== Protein content of mouse heart measured by GeLC-MS spectral counting [1-198 of 2979] ==

Whole hearts from healthy mice were homogenised, separated by SDS-PAGE, digested in gel and analysed by LC-MS/MS. Proteins are ranked by the number of spectra matched to them. Cardiomyocytes rely heavily on mitochondrial oxidation of fatty acids and on cycling calcium through the sarcoplasmic reticulum.

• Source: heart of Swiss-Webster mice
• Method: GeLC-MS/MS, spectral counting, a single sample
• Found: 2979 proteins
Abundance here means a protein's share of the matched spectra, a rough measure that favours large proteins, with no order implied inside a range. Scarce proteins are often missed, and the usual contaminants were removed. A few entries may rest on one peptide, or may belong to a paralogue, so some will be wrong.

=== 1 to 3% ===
• Sarcoplasmic/endoplasmic reticulum calcium ATPase 2 (Atp2a2)
• ADP/ATP translocase 1 (Slc25a4)

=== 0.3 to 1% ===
• 3-ketoacyl-CoA thiolase, mitochondrial (Acaa2)
• Very long-chain specific acyl-CoA dehydrogenase, mitochondrial (Acadvl)
• Aconitate hydratase, mitochondrial (Aco2)
• AHNAK nucleoprotein isoform 1 (Ahnak)
• Sarcoplasmic/endoplasmic reticulum calcium ATPase 1 (Atp2a1)
• ATP synthase subunit alpha, mitochondrial (Atp5a1)
• ATP synthase subunit beta, mitochondrial (Atp5b)
• Complement C3 (C3)
• Creatine kinase M-type (Ckm)
• Clathrin heavy chain 1 (Cltc)
• Carnitine O-palmitoyltransferase 1, muscle isoform (Cpt1b)
• Dystrophin (Dmd)
• Cytoplasmic dynein 1 heavy chain 1 (Dync1h1)
• Filamin-A (Flna)
• similar to Glyceraldehyde-3-phosphate dehydrogenase (Gm3200)
• Trifunctional enzyme subunit alpha, mitochondrial (Hadha)
• Putative uncharacterized protein (Hba-a2)
• Hemoglobin subunit beta-1 (Hbb-b1)
• Hemoglobin subunit beta-2 (Hbb-b2)
• 60 kDa heat shock protein, mitochondrial (Hspd1)
• Basement membrane-specific heparan sulfate proteoglycan core protein (Hspg2)
• Leucine-rich PPR motif-containing protein, mitochondrial (Lrpprc)
• Myoglobin (Mb)
• Malate dehydrogenase, mitochondrial (Mdh2)
• Nascent polypeptide-associated complex subunit alpha, muscle-specific form (Naca)
• NADH-ubiquinone oxidoreductase 75 kDa subunit, mitochondrial (Ndufs1)
• NAD(P) transhydrogenase, mitochondrial (Nnt)
• 2-oxoglutarate dehydrogenase complex component E1 (Ogdh)
• Glycogen phosphorylase, muscle form (Pygm)
• Ryanodine receptor 2 (Ryr2)
• Succinate dehydrogenase [ubiquinone] flavoprotein subunit, mitochondrial (Sdha)
• Solute carrier family 25 member 3 (Slc25a3)
• Sarcalumenin (Srl)
• Talin-1 (Tln1)
• Serotransferrin (Trf)

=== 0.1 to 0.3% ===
• hypothetical protein LOC74148 (1300001I01Rik)
• Uncharacterized protein KIAA0564 homolog (1300010F03Rik)
• Acetyl-CoA carboxylase 2 (Acacb)
• Long-chain specific acyl-CoA dehydrogenase, mitochondrial (Acadl)
• Medium-chain specific acyl-CoA dehydrogenase, mitochondrial (Acadm)
• Acetyl-CoA acetyltransferase, mitochondrial (Acat1)
• Long-chain-fatty-acid--CoA ligase 1 (Acsl1)
• Actin, alpha skeletal muscle (Acta1)
• amylo-1,6-glucosidase, 4-alpha-glucanotransferase (Agl)
• A-kinase anchor protein 12 (Akap12)
• Fructose-bisphosphate aldolase A (Aldoa)
• Annexin A6 (Anxa6)
• Apolipoprotein B-100 (Apob)
• Sodium/potassium-transporting ATPase subunit alpha-1 (Atp1a1)
• Sodium/potassium-transporting ATPase subunit alpha-3 (Atp1a3)
• Sarcoplasmic/endoplasmic reticulum calcium ATPase 3 (Atp2a3)
• ATP synthase subunit gamma, mitochondrial (Atp5c1)
• ATP synthase subunit b, mitochondrial (Atp5f1)
• ATP synthase subunit d, mitochondrial (Atp5h)
• Dual E2 ubiquitin-conjugating enzyme/E3 ubiquitin-protein ligase BIRC6 (Birc6)
• Brain protein 44 (Brp44)
• Cullin-associated NEDD8-dissociated protein 2 (Cand2)
• Creatine kinase S-type, mitochondrial (Ckmt2)
• Coatomer subunit alpha (Copa)
• Ubiquinone biosynthesis protein COQ9, mitochondrial (Coq9)
• Cytochrome c oxidase subunit 1 (COX1)
• Cytochrome c oxidase subunit 2 (COX2)
• Ceruloplasmin (Cp)
• Murinoglobulin-2 (Cpamd8)
• Carnitine O-palmitoyltransferase 2, mitochondrial (Cpt2)
• Citrate synthase, mitochondrial (Cs)
• Cytochrome c1, heme protein, mitochondrial (Cyc1)
• Cytochrome c, somatic (Cycs)
• 3,2-trans-enoyl-CoA isomerase, mitochondrial (Dci)
• 2,4-dienoyl-CoA reductase [(3E)-enoyl-CoA-producing], mitochondrial (Decr1)
• Dihydrolipoyllysine-residue acetyltransferase component of pyruvate dehydrogenase complex, mitochondrial (Dlat)
• Dihydrolipoyl dehydrogenase, mitochondrial (Dld)
• Dynamin-1-like protein (Dnm1l)
• Dihydropyrimidinase-related protein 2 (Dpysl2)
• Dystonin (Dst)
• Dysferlin (Dysf)
• Delta(3,5)-Delta(2,4)-dienoyl-CoA isomerase, mitochondrial (Ech1)
• Enoyl-CoA hydratase, mitochondrial (Echs1)
• Elongation factor 1-alpha 1 (Eef1a1)
• Elongation factor 1-alpha 2 (Eef1a2)
• Elongation factor 2 (Eef2)
• EH domain-binding protein 1-like protein 1 (Ehbp1l1)
• EH domain-containing protein 1 (Ehd1)
• EH domain-containing protein 2 (Ehd2)
• EH domain-containing protein 4 (Ehd4)
• Beta-enolase (Eno3)
• Bifunctional epoxide hydrolase 2 (Ephx2)
• Bifunctional aminoacyl-tRNA synthetase (Eprs)
• Liver carboxylesterase N (Es1)
• Electron transfer flavoprotein subunit alpha, mitochondrial (Etfa)
• Electron transfer flavoprotein subunit beta (Etfb)
• Electron transfer flavoprotein-ubiquinone oxidoreductase, mitochondrial (Etfdh)
• Fatty acid-binding protein, heart (Fabp3)
• Fatty acid synthase (Fasn)
• Fermitin family homolog 2 (Fermt2)
• Fibrinogen alpha chain (Fga)
• Fumarate hydratase, mitochondrial (Fh1)
• Filamin-B (Flnb)
• Filamin-C (Flnc)
• GCN1 general control of amino-acid synthesis 1-like 1 (Gcn1l1)
• Aspartate aminotransferase, mitochondrial (Got2)
• Hydroxyacyl-coenzyme A dehydrogenase, mitochondrial (Hadh)
• Trifunctional enzyme subunit beta, mitochondrial (Hadhb)
• Hexokinase-1 (Hk1)
• Hexokinase-2 (Hk2)
• histidine rich calcium binding protein (Hrc)
• 3-hydroxyacyl-CoA dehydrogenase type-2 (Hsd17b10)
• Heat shock protein HSP 90-beta (Hsp90ab1)
• Endoplasmin (Hsp90b1)
• Heat shock 70 kDa protein 4 (Hspa4)
• Endoplasmic reticulum chaperone BiP (Hspa5)
• Heat shock cognate 71 kDa protein (Hspa8)
• Stress-70 protein, mitochondrial (Hspa9)
• E3 ubiquitin-protein ligase HUWE1 (Huwe1)
• Isoleucine--tRNA ligase, mitochondrial (Iars2)
• Isocitrate dehydrogenase [NADP], mitochondrial (Idh2)
• Isocitrate dehydrogenase [NAD] subunit alpha, mitochondrial (Idh3a)
• Tumor-related protein (Idh3b)
• Isocitrate dehydrogenase [NAD] subunit gamma 1, mitochondrial (Idh3g)
• MICOS complex subunit Mic60 (Immt)
• 831 kDa protein (IPI00118271)
• 37 kDa protein (IPI00123176)
• Importin-5 (Ipo5)
• Ras GTPase-activating-like protein IQGAP1 (Iqgap1)
• Laminin subunit alpha-2 (Lama2)
• Laminin subunit alpha-4 (Lama4)
• laminin B1 subunit 1 (Lamb1-1)
• Laminin subunit gamma-1 (Lamc1)
• LIM domain-binding protein 3 (Ldb3)
• L-lactate dehydrogenase A chain (Ldha)
• L-lactate dehydrogenase B chain (Ldhb)
• Mitochondrial proton/calcium exchanger protein (Letm1)
• ES1 protein homolog, mitochondrial (LOC100046684)
• ATP synthase subunit O, mitochondrial (LOC100047429)
• Lon protease homolog, mitochondrial (Lonp1)
• Microtubule-actin cross-linking factor 1 (Macf1)
• Malate dehydrogenase, cytoplasmic (Mdh1)
• Moesin (Msn)
• Microtubule-associated protein 4 (Mtap4)
• Murinoglobulin-1 (Mug1)
• Myosin-binding protein C, cardiac-type (Mybpc3)
• Myosin-6 (Myh6)
• Myosin-9 (Myh9)
• myomesin 2 (Myom2)
• NADH dehydrogenase [ubiquinone] 1 alpha subcomplex subunit 10, mitochondrial (Ndufa10)
• NADH dehydrogenase [ubiquinone] iron-sulfur protein 2, mitochondrial (Ndufs2)
• NADH dehydrogenase [ubiquinone] iron-sulfur protein 3, mitochondrial (Ndufs3)
• NADH dehydrogenase [ubiquinone] flavoprotein 1, mitochondrial (Ndufv1)
• NADH dehydrogenase [ubiquinone] flavoprotein 2, mitochondrial (Ndufv2)
• Nidogen-1 (Nid1)
• oxoglutarate dehydrogenase-like (Ogdhl)
• Dynamin-like GTPase OPA1, mitochondrial (Opa1)
• Succinyl-CoA:3-ketoacid coenzyme A transferase 1, mitochondrial (Oxct1)
• Pyruvate dehydrogenase E1 component subunit alpha, somatic form, mitochondrial (Pdha1)
• Pyruvate dehydrogenase E1 component subunit beta, mitochondrial (Pdhb)
• ATP-dependent 6-phosphofructokinase, muscle type (Pfkm)
• ATP-dependent 6-phosphofructokinase, platelet type (Pfkp)
• Phosphoglycerate mutase 2 (Pgam2)
• Phosphoglycerate kinase 1 (Pgk1)
• Prohibitin (Phb)
• Pyruvate kinase isozymes M1/M2 (Pkm2)
• Plectin-1 (Plec1)
• 26S proteasome non-ATPase regulatory subunit 1 (Psmd1)
• Glycogen phosphorylase, brain form (Pygb)
• Pregnancy zone protein (Pzp)
• Protein KIAA1881 (S3-12)
• Succinate dehydrogenase [ubiquinone] iron-sulfur subunit, mitochondrial (Sdhb)
• Alpha-1-antitrypsin 1-3 (Serpina1c)
• Serine protease inhibitor A3K (Serpina3k)
• Mitochondrial 2-oxoglutarate/malate carrier protein (Slc25a11)
• Electrogenic aspartate/glutamate antiporter SLC25A12, mitochondrial (Slc25a12)
• ADP/ATP translocase 2 (Slc25a5)
• Spectrin alpha chain, brain (Spna2)
• spectrin beta 1 (Spnb1)
• Spectrin beta chain, brain 1 (Spnb2)
• Succinate--CoA ligase [ADP-forming] subunit beta, mitochondrial (Sucla2)
• Succinate--CoA ligase [ADP/GDP-forming] subunit alpha, mitochondrial (Suclg1)
• Talin-2 (Tln2)
• Triosephosphate isomerase (Tpi1)
• Tubulin alpha-1A chain (Tuba1a)
• Tubulin beta-2B chain (Tubb2b)
• Elongation factor Tu, mitochondrial (Tufm)
• Ubiquitin-like modifier-activating enzyme 1 (Uba1)
• E3 ubiquitin-protein ligase UBR4 (Ubr4)
• Cytochrome b-c1 complex subunit 1, mitochondrial (Uqcrc1)
• Cytochrome b-c1 complex subunit 2, mitochondrial (Uqcrc2)
• Cytochrome b-c1 complex subunit Rieske, mitochondrial (Uqcrfs1)
• Ubiquitin carboxyl-terminal hydrolase 9X (Usp9x)
• utrophin (Utrn)
• Vinculin (Vcl)
• Transitional endoplasmic reticulum ATPase (Vcp)
• Non-selective voltage-gated ion channel VDAC1 (Vdac1)
• Non-selective voltage-gated ion channel VDAC2 (Vdac2)
• Non-selective voltage-gated ion channel VDAC3 (Vdac3)
• Intermembrane lipid transfer protein VPS13C (Vps13c)
• 14-3-3 protein epsilon (Ywhae)

SERCA2 and the cardiac ryanodine receptor, which pump and release sarcoplasmic calcium, sit near the top. Myoglobin and muscle creatine kinase are also prominent, along with ATP synthase, the ADP/ATP translocase and fatty acid oxidation enzymes such as Cpt1b. Hemoglobin, transferrin and complement C3 reflect blood within the heart.